## Chlorocebus sabaeus COPG2, Coatomer subunit gamma

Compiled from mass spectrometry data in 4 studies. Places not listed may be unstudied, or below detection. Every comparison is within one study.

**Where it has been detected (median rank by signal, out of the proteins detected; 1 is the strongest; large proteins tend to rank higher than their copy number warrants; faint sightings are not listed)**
  Vero E6 cells	rank 1700 of 5100 (2 studies, 1600 to 1700)
  Vero E6 cells (Chlorocebus sabaeus with Severe acute respiratory syndrome coronavirus 2)	rank 2100 of 4400 (3 studies, 1600 to 3000)
  COS-7 cells	rank 3100 of 7900 (1 study)